## Adenylate kinase 2, mitochondrial (AK2), Gallus gallus

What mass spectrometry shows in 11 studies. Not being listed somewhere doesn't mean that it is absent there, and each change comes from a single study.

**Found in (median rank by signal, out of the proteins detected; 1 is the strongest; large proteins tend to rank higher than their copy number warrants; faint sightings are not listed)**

midbrain | #210 of 5800 (1 study)
liver | #290 of 3300 (2 studies, 270 to 300)
chondrogenic micromass culture | #410 of 5900 (1 study)
DT40 cells | #470 of 5100 (2 studies, 420 to 510)
skeletal muscle | #280 of 1000 (1 study)
brain | #890 of 6300 (1 study)
embryonic fibroblasts | #800 of 2300 (1 study)
bursa of Fabricius (Gallus gallus with Reticuloendotheliosis virus) | #1300 of 5600 (1 study)
breast muscle | #820 of 1300 (1 study)

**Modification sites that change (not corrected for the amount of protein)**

S263 phosphorylation (A0A3Q2UBA1): 4 h incubation at 37.8 °C vs diapause [chicken embryos (blastoderm)]: 1.6× lower (n=3)